Title: Gallus gallus PPM1H, PPM-type phosphatase domain-containing protein [F1P551]

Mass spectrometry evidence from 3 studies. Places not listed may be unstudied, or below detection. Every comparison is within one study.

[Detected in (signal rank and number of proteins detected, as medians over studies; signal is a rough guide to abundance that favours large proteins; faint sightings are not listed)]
• brain | rank 2200 of 6300 (1 study)
• bursa of Fabricius (Gallus gallus with Reticuloendotheliosis virus) | rank 3700 of 5600 (1 study)

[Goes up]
• chondrogenic micromass cultures from chicken embryonic limb bud chondroprogenitor cells | day 15 vs day 1 of chondrogenic culture | 2.4-fold (n=3)
• chondrogenic micromass cultures from chicken embryonic limb bud chondroprogenitor cells | day 6 vs day 1 of chondrogenic culture | 3.9-fold (n=3)